Plasmodium falciparum PF3D7_1212100 (Peripheral plastid protein 1, putative)

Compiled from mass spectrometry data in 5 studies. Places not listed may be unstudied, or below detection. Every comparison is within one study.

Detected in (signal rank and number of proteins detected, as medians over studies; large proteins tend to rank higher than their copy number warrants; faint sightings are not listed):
cultured cells (Plasmodium falciparum with Homo sapiens)  rank 920 of 2500 (1 study)
gametocytes  rank 1200 of 4300 (1 study)
cultured cells  rank 1600 of 3800 (2 studies, 1500 to 1700)
asexual blood stage (Plasmodium falciparum with Homo sapiens)  rank 2900 of 5900 (1 study)

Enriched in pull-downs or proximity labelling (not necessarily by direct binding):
streptavidin pull-downs from Plasmodium falciparum PfPhIL1-BirA-GFP blood-stage parasites vs streptavidin pull-downs from Plasmodium falciparum 3D7 blood-stage parasites | PhIL1-BirA-GFP with biotin vs wild-type 3D7 with biotin | 2.4-fold (n=2)